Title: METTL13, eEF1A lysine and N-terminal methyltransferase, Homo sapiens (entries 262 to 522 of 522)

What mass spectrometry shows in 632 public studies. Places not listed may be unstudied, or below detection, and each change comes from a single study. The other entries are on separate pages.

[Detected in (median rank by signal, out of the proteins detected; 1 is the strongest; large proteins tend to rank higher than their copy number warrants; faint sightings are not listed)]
• colorectal cancer organoids; no. 3300 of 6300 (2 studies, 2400 to 4200)
• iPSC-derived cardiac cells; no. 3400 of 6800 (1 study)
• HUVEC; no. 3600 of 7500 (4 studies, 3100 to 4300)
• mesenchymal stem cells; no. 3400 of 6900 (2 studies, 3400 to 3500)
• N/TERT keratinocytes; no. 2800 of 4700 (1 study)
• THP-1 macrophages; no. 3100 of 5500 (4 studies, 2800 to 3400)
• QBI-293 cells; no. 3500 of 7000 (1 study)
• bone marrow plasma cells; no. 3200 of 5900 (1 study)
• OCI-AML3 cells; no. 2800 of 4300 (3 studies, 2200 to 2800)
• LP-1 cells; no. 3800 of 8100 (1 study)
• NIH:OVCAR-3 cells; no. 3000 of 4900 (1 study)
• bone marrow stromal stem cells; no. 2600 of 3700 (1 study)
• HFFF-TERT fibroblasts; no. 3500 of 6900 (2 studies)
• HEK293 Flp-In cells; no. 3900 of 8400 (1 study)
• pancreatic tumor; no. 3900 of 8200 (2 studies, 3600 to 4100)
• OE33 cells; no. 3100 of 5500 (1 study)
• HEL cells; no. 3200 of 5500 (1 study)
• naive T cells; no. 3100 of 5400 (1 study)
• MOLT-4 cells; no. 3200 of 5600 (2 studies, 2600 to 3800)
• Calu-3 cells; no. 3700 of 7400 (2 studies, 3500 to 3900)
• RCC4 cells; no. 3400 of 6300 (1 study)
• Huh7 cells; no. 3800 of 7900 (6 studies, 1800 to 4700)
• AML cells; no. 3300 of 6000 (3 studies, 1900 to 4000)
• microglia; no. 3700 of 7200 (1 study)
• A431 cells; no. 3900 of 8000 (2 studies, 3300 to 4500)
• CA1 region of hippocampus; no. 3200 of 5300 (1 study)
• skull; no. 3100 of 5100 (1 study)
• OVSAHO cells; no. 3100 of 5000 (1 study)
• skin organoid epidermis; no. 3600 of 7100 (1 study)
• lentoid bodies; no. 4100 of 8700 (1 study)
• iPSC-derived microglia; no. 3600 of 6700 (2 studies, 3300 to 3800)
• breast; no. 3600 of 6600 (2 studies, 3100 to 4100)
• head and neck squamous cell carcinoma tumor; no. 4200 of 9200 (1 study)
• granulosa cells; no. 3300 of 5700 (1 study)
• KM12 cells; no. 3300 of 5500 (2 studies, 3000 to 3500)
• CD4+ T cells; no. 3900 of 7700 (2 studies, 3400 to 4300)
• HFFF-TERT fibroblasts (Homo sapiens with Vaccinia virus); no. 3700 of 6900 (2 studies, 3600 to 3700)
• T cells; no. 3000 of 4800 (4 studies, 2600 to 3700)
• OV231 cells; no. 3700 of 7200 (1 study)
• BJ-5ta cells; no. 3500 of 6400 (1 study)
• NCI-H1975 cells; no. 3900 of 7900 (1 study)
• bladder cancer cell lines; no. 3100 of 4900 (1 study)
• peripheral blood mononuclear cells; no. 3400 of 5900 (3 studies, 3200 to 3400)
• osteoblasts; no. 3700 of 7100 (1 study)
• HepG2 cells; no. 3900 of 7800 (12 studies, middle half 3200 to 4500)
• brain endothelial cells; no. 4100 of 8500 (1 study)
• cervical squamous cell carcinoma cells; no. 3600 of 6300 (1 study)
• Merkel cell carcinoma xenograft tumor (Homo sapiens with Mus musculus); no. 4600 of 11000 (1 study)
• blood outgrowth endothelial cells; no. 4100 of 8300 (1 study)
• PANC-1 cells; no. 3800 of 7200 (4 studies, 1900 to 4200)
• ES-2 cells; no. 3100 of 4800 (1 study)
• OCI-Ly1 cells; no. 4000 of 7900 (1 study)
• aortic endothelial cells; no. 4200 of 8600 (1 study)
• IMR-90 cells; no. 3900 of 7500 (1 study)
• umbilical vein endothelial cells; no. 3700 of 6500 (1 study)
• HFFF-TERT fibroblasts (Homo sapiens with Human betaherpesvirus 5); no. 3800 of 7000 (2 studies, 3700 to 3900)
• neural progenitor cells; no. 3700 of 6500 (2 studies, 3400 to 3900)
• dermal microvascular endothelial cells; no. 3700 of 6700 (2 studies, 3500 to 3900)
• Panc 10.05 cells; no. 3400 of 5500 (1 study)
• SU.86.86 cells; no. 4100 of 7900 (1 study)
• SCC13 cells; no. 3000 of 4400 (1 study)
• skull bone marrow; no. 3000 of 4300 (1 study)
• Caco-2 cells (Homo sapiens with Severe acute respiratory syndrome coronavirus 2); no. 3300 of 5100 (4 studies, 2500 to 3500)
• proximal tubular epithelial cells; no. 3700 of 6400 (1 study)
• iPSC-derived retinal pigment epithelium; no. 4000 of 7600 (1 study)
• kidney endothelial cells; no. 4200 of 8500 (1 study)
• HFFF-TERT fibroblasts (Homo sapiens with human cytomegalovirus); no. 3500 of 5800 (1 study)
• KMS-34 cells; no. 3100 of 4700 (1 study)
• colon cancer cells; no. 3600 of 6100 (1 study)
• lung endothelial cells; no. 4300 of 8500 (1 study)
• HPAC cells; no. 3600 of 6100 (1 study)
• RC-K8 cells; no. 4100 of 7800 (1 study)
• peripheral blood leukemia cells; no. 3500 of 5600 (3 studies, 3400 to 3800)
• colorectal tumor; no. 4200 of 8000 (2 studies, 3200 to 5100)
• A549-ACE2 cells (Homo sapiens with Severe acute respiratory syndrome-related coronavirus); no. 3500 of 5700 (1 study)
• liver; no. 3600 of 6100 (3 studies, 2500 to 5400)
• tonsil; no. 3300 of 5000 (1 study)
• SK-N-SH cells (Homo sapiens with Severe acute respiratory syndrome coronavirus 2); no. 3200 of 4600 (1 study)
• lung tumor; no. 3800 of 6600 (3 studies, 2600 to 4200)
• JHOC-5 cells; no. 3900 of 6900 (2 studies, 3400 to 4500)
• EA.hy926 cells; no. 4200 of 7900 (2 studies, 4000 to 4400)
• iPSC-derived midbrain progenitor cells; no. 3900 of 6700 (1 study)
• UM-UC-3 cells; no. 3400 of 5200 (1 study)
• NCI-H1568 cells; no. 4000 of 7200 (1 study)
• VCaP cells; no. 3800 of 6300 (2 studies, 3600 to 3900)
• liver endothelial cells; no. 4400 of 8400 (1 study)
• brain; no. 3800 of 6300 (1 study)
• pancreatic neuroendocrine neoplasm; no. 4000 of 7000 (1 study)
• prefrontal cortex; no. 4400 of 8500 (1 study)
• adrenal gland; no. 4000 of 6900 (2 studies, 3800 to 4200)
• cardiac endothelial cells; no. 4400 of 8400 (1 study)
• iPSC-derived astrocytes; no. 4000 of 6900 (2 studies, 4000 to 4100)
• iPSC-derived myoblasts; no. 3700 of 5700 (1 study)
• ARPE-19 cells; no. 4400 of 8300 (1 study)
• 293T cells (Homo sapiens with Severe acute respiratory syndrome coronavirus 2); no. 4200 of 7600 (1 study)
• 293T cells; no. 4300 of 7600 (1 study)
• EBC-1 cells; no. 4100 of 7100 (1 study)
• monocyte-derived macrophages; no. 3700 of 5800 (2 studies, 3600 to 3900)
• CD4+CCR6+ T cells; no. 3500 of 5000 (1 study)
• kidney cortex; no. 3900 of 6200 (1 study)
• brain microvascular endothelial cells; no. 3900 of 6300 (2 studies, 3400 to 4500)
• SKOV3-IP1 cells; no. 3900 of 6300 (1 study)
• liver sinusoidal endothelial cells; no. 4100 of 6800 (1 study)
• NCI-H292 cells; no. 3800 of 6000 (1 study)
• white matter; no. 4100 of 6900 (1 study)
• cholangiocytes; no. 4300 of 7500 (1 study)
• CD8+ CAR-T cells; no. 4000 of 6400 (1 study)
• pancreatic islets; no. 3800 of 5800 (2 studies, 2800 to 4800)
• placenta barrier model; no. 4200 of 7000 (1 study)
• HEK293T cells (Homo sapiens with Severe acute respiratory syndrome coronavirus 2); no. 3600 of 5200 (1 study)
• IGROV1 cells; no. 3600 of 5200 (1 study)
• Hep3B2.1-7 cells; no. 4100 of 6600 (1 study)
• skin tumor; no. 4100 of 6500 (1 study)
• endothelial colony forming cells; no. 4600 of 8300 (1 study)
• soleus muscle; no. 3900 of 5800 (1 study)
• valve interstitial cells; no. 4400 of 7600 (1 study)
• iPSC-derived dopaminergic neurons; no. 4800 of 8800 (1 study)
• PEO1 cells; no. 4100 of 6300 (1 study)
• tumor; no. 4000 of 6200 (1 study)
• colon organoids; no. 4400 of 7500 (1 study)
• mesangial cells; no. 4300 of 6800 (1 study)
• exocrine pancreas; no. 4300 of 6700 (1 study)
• iPSC-derived astrocytes (Homo sapiens with JC polyomavirus); no. 4500 of 7600 (1 study)
• Flp-In T-REx 293 cells; no. 4700 of 8300 (1 study)
• pancreas; no. 4100 of 6200 (1 study)
• luminal progenitor cells; no. 4000 of 5800 (1 study)
• double-positive cells; no. 3900 of 5800 (1 study)
• tumor pericytes; no. 3900 of 5600 (1 study)
• SK-MEL-2 cells; no. 4300 of 6600 (1 study)
• jejunal enteroids; no. 4300 of 6700 (1 study)
• U251 cells; no. 4300 of 6600 (2 studies, 3200 to 5500)
• sperm; no. 4400 of 6800 (2 studies, 3200 to 5500)
• metastatic pancreatic ductal adenocarcinoma tumor; no. 4500 of 7000 (1 study)
• Huh7 cells (Homo sapiens with Severe acute respiratory syndrome coronavirus 2); no. 4700 of 7600 (1 study)
• HFFF2 cells (Homo sapiens with Human betaherpesvirus 5); no. 4500 of 6800 (1 study)
• iPSC-derived endothelial cells; no. 4500 of 6700 (1 study)
• renal proximal tubular epithelial cells (Homo sapiens with BK polyomavirus); no. 4800 of 7500 (1 study)
• HFFF2 cells; no. 4500 of 6700 (1 study)
• prostate cancer organoids; no. 4700 of 7100 (1 study)
• fibroblasts (Homo sapiens with Human betaherpesvirus 5); no. 4600 of 6900 (1 study)
• LX-2 cells; no. 4800 of 7300 (2 studies, 4500 to 5000)
• renal proximal tubular epithelial cells; no. 4900 of 7500 (1 study)
• gastric cancer cell lines; no. 4900 of 7500 (1 study)
• synovial membrane; no. 4800 of 7000 (1 study)
• liver metastasis; no. 4900 of 7000 (1 study)
• urothelial cells; no. 5100 of 7500 (1 study)
• urothelial cells (Homo sapiens with BK polyomavirus); no. 5100 of 7500 (1 study)
• mammary xenograft tumor (Homo sapiens with Mus musculus); no. 5400 of 8100 (1 study)

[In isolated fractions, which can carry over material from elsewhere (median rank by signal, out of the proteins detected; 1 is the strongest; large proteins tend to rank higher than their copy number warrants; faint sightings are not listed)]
• K562 cells, NP-40-soluble fraction; no. 1400 of 5400 (1 study)

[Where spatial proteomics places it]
• nucleus; U2OS cells, CFBE41o- cells
• nucleus/chromatin; U2OS cells
• cytosol; SGBS adipocytes

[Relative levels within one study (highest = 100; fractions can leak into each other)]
• HCC2157 cells 100, HCC1599 cells 79, BT-549 cells 64, MDA-MB-468 cells 58, down to MDA-MB-231 cells 51
• induced pluripotent stem cells 100, RKO cells 75, HT-29 cells 47
• KG-1 cells 100, PL-21 cells 88, SKM-1 cells 88, HL-60 cells 85, down to MOLM-13 cells 41
• A375 cells 100, SH-4 cells 43, G-361 cells 38, SK-MEL-1 cells 36, down to RPMI-7951 cells 23
• TT cells 100, KYSE-270 cells 89, COR-L24 cells 76, SU.86.86 cells 42
• SK-N-AS cells 100, HEK293T cells 55, Jurkat cells 39, CAL-33 cells 30
• Hep3B cells 100, HuH-1 cells 88, PLC/PRF/5 cells 59, PH5CH hepatocytes 55, down to SNU-182 cells 20
• LPS141 cells 100, SK-MEL-2 cells 89, K562 cells 86, MCF7 cells 67, down to NCI-H1975 cells 37
• PANC-1 cells 100, SW1990 cells 67, AsPC-1 cells 63, MIA PaCa-2 cells 55, down to HPAC cells 33
• Hep3B cells 100, HuH-1 cells 88, PLC/PRF/5 cells 59, PH5CH cells 55, down to SNU-182 cells 20
• fractions of HEK293T cells: whole 100, microsomes 70, REEP5-positive ER membrane vesicles 45
• fractions of HEK293T cells: whole 100, microsomes 61, SEC61b-positive ER membrane vesicles 37

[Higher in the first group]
• 22Rv1 prostate cancer cells vs benign RWPE-1 cells, both in MEM — human 22Rv1 prostate cancer cells vs human RWPE-1 benign prostate epithelial cells — 1.9-fold (n=3)
• EBV infection (2 days) vs uninfected — primary B cells isolated from human peripheral blood and cultured — 1.4-fold (n=3)
• EBV infection (4 days) vs uninfected — primary B cells isolated from human peripheral blood and cultured — 1.8-fold (n=3)
• EBV infection (7 days) vs uninfected — primary B cells isolated from human peripheral blood and cultured — 1.8-fold (n=3)
• EBV infection (14 days) vs uninfected — primary B cells isolated from human peripheral blood and cultured — 1.5-fold (n=3)
• triple-negative breast tumor vs matched adjacent non-tumor tissue — surgically resected breast tissue from patients with triple-negative breast cancer — 1.9-fold (n=9)
• DZNep vs vehicle, mock-infected — primary normal human bronchial epithelial cells (NHBE) grown in culture — 1.6-fold (n=6)
• SARS-CoV-2 infection (24 h) vs mock — human Calu-3 cells — 1.4-fold (n=3)
• IFNα2a vs untreated, in USP18 knockout — human HAP1 cells — 1.6-fold (n=3)
• heat shock vs control — crude chromatin fraction of human HEK293 cells — 2-fold (n=3)
• heat shock followed by recovery vs control — crude chromatin fraction of human HEK293 cells — 1.7-fold (n=3)
• MG132 vs untreated, in wild type — mitochondria isolated from human HEK293 cells — 1.8-fold (n=3)
• chronic BRAF-inhibitor resistant vs parental, both DMSO-treated — human K029A melanoma cells — 1.4-fold (n=3)
• hepatocellular carcinoma tumor vs adjacent non-tumor tissue — liver tissue from patients with hepatocellular carcinoma — 3.6-fold (n=124)
• LNCaP prostate cancer cells vs benign RWPE-1 cells, both in MEM — human LNCaP prostate cancer cells vs human RWPE-1 benign prostate epithelial cells — 1.9-fold (n=3)
• PC3 prostate cancer cells vs benign RWPE-1 cells, both in MEM — human PC3 prostate cancer cells vs human RWPE-1 benign prostate epithelial cells — 3.9-fold (n=3)
• SW620 vs SW480 cells — human SW620 colorectal adenocarcinoma cells vs human SW480 colorectal adenocarcinoma cells — 1.4-fold (n=3)

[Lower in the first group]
• PeS-9 (4 µM, 4 h) vs DMSO vehicle — human 22Rv1 prostate cancer cells — 1.5-fold (n=3)
• PeS-9 (4 µM, 48 h) vs DMSO vehicle — human 22Rv1 prostate cancer cells — 1.7-fold (n=3)
• day 43 vs day 0 of differentiation — human cerebral organoids derived from stem cells — 1.4-fold (n=4)
• day 70 vs day 0 of differentiation — human cerebral organoids derived from stem cells — 1.4-fold (n=4)
• cortical organoids (IDMA medium) vs undifferentiated iPSCs — 10-week cortical organoids differentiated from human induced pluripotent stem cells vs human induced pluripotent stem cells (UCLiOO017-A-1 line) — 4.4-fold (n=3)
• cortical organoids (BrainPhys medium) vs undifferentiated iPSCs — 10-week cortical organoids differentiated from human induced pluripotent stem cells vs human induced pluripotent stem cells (UCLiOO017-A-1 line) — 2.6-fold (n=3)
• 17-AAG vs DMSO, in wild-type cells — human cultured cell line — 1.5-fold (n=3)
• embryoid bodies vs iPSCs — embryoid bodies differentiated from human hi12 iPSCs vs human hi12 induced pluripotent stem cells — 1.4-fold (n=3)
• embryoid body differentiation vs undifferentiated stem cells — embryoid bodies differentiated from human H9 embryonic stem cells vs human H9 embryonic stem cells — 1.3-fold (n=3)
• embryoid body differentiation vs undifferentiated stem cells — embryoid bodies differentiated from human HS980 embryonic stem cells vs human HS980 embryonic stem cells — 1.3-fold (n=3)
• chronic heat stress 39 °C for 4 days vs 37 °C, Hsp90α knockout — human HEK293T cells — 1.7-fold (n=3)
• chronic heat stress 39 °C for 4 days vs 37 °C, Hsp90β knockout — human HEK293T cells — 1.5-fold (n=3)
• miR-940 overexpression vs control pre-miR transfection — human HT-1080 fibrosarcoma cells — 14-fold (n=4)
• DMAG-17 (3 days) vs untreated — proliferative early-passage human IMR90 lung fibroblasts — 1.6-fold (n=3)
• induced hepatocytes vs iPSCs, both control — induced hepatocytes differentiated from human iPSCs in culture vs human induced pluripotent stem cells — 3.9-fold (n=5)
• Ngn2-induced neurons (18 days) vs hiPSCs — human hiPSC-derived Ngn2-induced neurons vs human hiPSCs — 2.3-fold (n=2)
• day 6 vs day 0 of neuronal differentiation — H9 human embryonic stem cells differentiating into induced neurons by NGN2 induction — 1.3-fold (n=2)
• day 8 vs day 0 of neuronal differentiation — H9 human embryonic stem cells differentiating into induced neurons by NGN2 induction — 1.6-fold (n=2)
• day 10 vs day 0 of neuronal differentiation — H9 human embryonic stem cells differentiating into induced neurons by NGN2 induction — 1.6-fold (n=2)
• day 12 vs day 0 of neuronal differentiation — H9 human embryonic stem cells differentiating into induced neurons by NGN2 induction — 1.4-fold (n=2)
• 9 days of differentiation vs undifferentiated iPSCs — human iPSC-derived NGN2-induced glial-free excitatory neurons (igNeurons) differentiated from iPSCs — 2.8-fold (n=3)
• day 40 neurons vs undifferentiated iPSCs — human iPSC-derived NGN2-induced glial-free excitatory neurons (igNeurons) differentiated from iPSCs — 4.5-fold (n=3)
• day 60 vs day 5 of maturation, wild type — human iPSC-derived cardiomyocytes — 4.1-fold (n=3)
• iPSC-derived endothelial cells (day 21) vs undifferentiated iPSCs — human iPSC-derived endothelial cells vs human induced pluripotent stem cells — 2.8-fold (n=3)
• day 17 of differentiation vs day 0 — human induced pluripotent stem cells differentiated into keratinocytes in culture — 2.6-fold (n=5)
• day 7 of neuronal differentiation vs undifferentiated iPSCs — human KOLF2.1J iPSCs differentiated into neurons in culture — 2.3-fold (n=5)
• day 10 of neuronal differentiation vs undifferentiated iPSCs — human KOLF2.1J iPSCs differentiated into neurons in culture — 1.8-fold (n=5)
• day 14 of neuronal differentiation vs undifferentiated iPSCs — human KOLF2.1J iPSCs differentiated into neurons in culture — 1.8-fold (n=5)
• day 21 of neuronal differentiation vs undifferentiated iPSCs — human KOLF2.1J iPSCs differentiated into neurons in culture — 1.8-fold (n=5)
• day 28 of neuronal differentiation vs undifferentiated iPSCs — human KOLF2.1J iPSCs differentiated into neurons in culture — 2-fold (n=5)
• day 3 vs day 0 of doxycycline-induced NGN3 differentiation — human NGN3-inducible iPSC-derived neurons (NGN3m line) differentiated in culture — 1.8-fold (n=3)
• day 5 vs day 0 of doxycycline-induced NGN3 differentiation — human NGN3-inducible iPSC-derived neurons (NGN3m line) differentiated in culture — 2.2-fold (n=3)
• day 7 of differentiation vs day 0 iPSCs — human Ff-I01 iPSCs differentiated into hepatocyte-like cells in 2D culture — 1.8-fold (n=3)
• day 9 of differentiation vs day 0 iPSCs — human Ff-I01 iPSCs differentiated into hepatocyte-like cells in 2D culture — 2-fold (n=3)
• day 11 of differentiation vs day 0 iPSCs — human Ff-I01 iPSCs differentiated into hepatocyte-like cells in 2D culture — 2.4-fold (n=3)
• day 13 of differentiation vs day 0 iPSCs — human Ff-I01 iPSCs differentiated into hepatocyte-like cells in 2D culture — 2.6-fold (n=3); this study has 2 more such comparisons
• PMA vs untreated, in SNORD127-inactivated cells — human K562 cells with SNORD127 gene inactivated — 1.5-fold (n=3)
• PMA vs untreated, in SNORD91A-inactivated cells — human K562 cells with SNORD91A gene inactivated — 1.6-fold (n=4)
• ATP6V1E1 knockdown vs non-targeting control — lysosomes isolated by Lyso-IP from human K562 CRISPRi cells (total lysosomal extract) — 1.5-fold (n=3)
• day 15 of differentiation vs day 0, wild type — human LUHMES cells differentiated towards neurons in culture — 2.5-fold (n=3)
• tamoxifen-resistant (TAMR) vs parental, both serum-starved and unstimulated — human MCF7 breast cancer cells — 1.5-fold (n=3)
• palbociclib (7 days) vs DMSO, in serum-containing medium — human MDA-MB-231 breast cancer cells — 1.3-fold (n=2)
• palbociclib (7 days) vs DMSO — serum-free culture medium of human MDA-MB-231 breast cancer cells — 1.6-fold (n=3)
• PMA vs untreated — human MO3.13 oligodendroglial cell line — 1.5-fold (n=3)
• wild-type COX4I1 cDNA vs empty vector — mitochondria isolated from COX4I1-knockout human MOLM-13 leukemia cells — 1.3-fold (n=3)
• 100 nM crenolanib vs DMSO control — extracellular vesicles secreted by human MOLM-14 acute myeloid leukemia cells — 1.3-fold (n=3)
• 500 nM brequinar (7 days) vs DMSO — human PaTu-8902 pancreatic cancer cells — 2-fold (n=3)
• 5 uM brequinar (7 days) vs DMSO — human PaTu-8902 pancreatic cancer cells — 2.3-fold (n=3)
• long-term zinc treatment vs untreated — human PC-3 prostate cancer cells — 1.8-fold (n=3)
• day 8 vs day 0 of neuronal induction, 2D culture — human ReNcell neural stem cells differentiated into neurons — 1.6-fold (n=2)
• day 18 vs day 0 of neuronal induction, 2D culture — human ReNcell neural stem cells differentiated into neurons — 1.4-fold (n=2)
• 10 µM TBBPA vs DMSO (8 days) — in vitro differentiated human SGBS adipocytes — 1.7-fold (n=4)
• 10 µM TCBPA vs DMSO (8 days) — in vitro differentiated human SGBS adipocytes — 1.5-fold (n=4)
• retinoic acid in 10% FBS for 6 days vs undifferentiated — human SH-SY5Y neuroblastoma cells — 1.8-fold (n=3)
• retinoic acid then retinoic acid plus TPA in 10% FBS for 6 days vs undifferentiated — human SH-SY5Y neuroblastoma cells — 1.9-fold (n=3)
• retinoic acid then retinoic acid plus TPA in 3% FBS for 6 days vs undifferentiated — human SH-SY5Y neuroblastoma cells — 1.7-fold (n=3)
• FB23-2 (8 µM, 24 h) vs DMSO — patient-derived SU-DIPGXIII diffuse midline glioma cells — quantified only in DMSO control (n=3)
• oxaliplatin vs untreated, both with OGT knockdown — human SW620 colorectal cancer cells — quantified only in siOGT (n=3)

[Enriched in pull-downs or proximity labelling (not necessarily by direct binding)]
• ARNTL pull-down vs IgG, enzalutamide-resistant 42D cells — RIME pull-downs from human 42D enzalutamide-resistant prostate cancer cells — quantified only in ARNTL 42D (n=4)
• 3xFLAG-AMBRA1 pull-down vs 3xFLAG alone — anti-FLAG pull-downs from human BT-12 atypical teratoid rhabdoid tumor cells — 2.2-fold (n=5)
• 3xFLAG-AMBRA1 pull-down vs 3xFLAG alone, both with pevonedistat — anti-FLAG pull-downs from human BT-16 atypical teratoid rhabdoid tumor cells — 2.1-fold (n=5)
• 3xFLAG-AMBRA1 pull-down vs 3xFLAG alone, both with pevonedistat — anti-FLAG pull-downs from human CHLA-266 atypical teratoid rhabdoid tumor cells — quantified only in CHLA266 AMBRA1 inhibitor (n=5)
• RAF1-TurboID vs GFP-TurboID, both in full medium — streptavidin pull-downs of biotinylated proteins from human cells with doxycycline-inducible TurboID fusions — 2.4-fold (n=3)
• RAF1 catalytic domain-TurboID vs GFP-TurboID, both in full medium — streptavidin pull-downs of biotinylated proteins from human cells with doxycycline-inducible TurboID fusions — 3-fold (n=3)
• RAF1 catalytic domain-TurboID vs GFP-TurboID, both amino acid starved for 30 min — streptavidin pull-downs of biotinylated proteins from human cells with doxycycline-inducible TurboID fusions — 2.4-fold (n=3)
• Halo-SAP25 1-200 pull-down vs Halo alone — Halo-tag affinity purifications from transiently transfected human 293T cells — quantified only in SAP25 1-200 (n=2)
• surface biotinylation pull-down vs non-biotinylated control — KMT2A-rearranged B-cell precursor acute lymphoblastic leukemia patient-derived xenograft cells isolated from spleens of NSG mice — quantified only in Biotinylated (n=11)

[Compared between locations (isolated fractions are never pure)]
• immune-enriched vs tumor-enriched cellular neighborhood — archival FFPE triple-negative breast cancer tissue, laser-microdissected cellular neighborhoods — 1.6-fold lower (n=4)
• nucleus vs cytosol, resting cells — Homo sapiens CD4+ T cells — 3-fold lower (n=3)
• membrane/organelle fraction vs cytosol, resting cells — Homo sapiens CD4+ T cells — 2.4-fold lower (n=3)
• fibroblasts vs iPSCs — Homo sapiens — 1.4-fold lower (n=3)
• microsomes vs cell lysate — human HEK293T cells expressing cleavable epitope-tagged REEP5 — 1.5-fold lower (n=3)
• microsomes vs cell lysate — human HEK293T cells expressing cleavable epitope-tagged SEC61b — 1.7-fold lower (n=3)
• HT-29 cells vs iPSCs — Homo sapiens — 2.1-fold lower (n=3)
• HUVECs vs iPSCs — Homo sapiens — 2-fold lower (n=3)
• RKO cells vs iPSCs — Homo sapiens — 1.3-fold lower (n=3)

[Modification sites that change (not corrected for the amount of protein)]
• S267 phosphorylation (Q8N6R0): 30 min anti-IgM stimulation vs unstimulated, both with DMSO solvent — human BL-2 Burkitt lymphoma cells — 1.6-fold higher (n=2)
• S267 phosphorylation (Q8N6R0): 10% serum (10 min) vs untreated — human cardiac myocytes (HCM) in culture — 2.4-fold higher (n=4)
• S267 phosphorylation (Q8N6R0): 10% serum (10 min) vs untreated — human DLD-1 cells — 6.4-fold higher (n=4)
• S99 phosphorylation (Q8N6R0): 10% serum (10 min) vs untreated — human cardiac myocytes (HCM) in culture — 3.7-fold higher (n=4)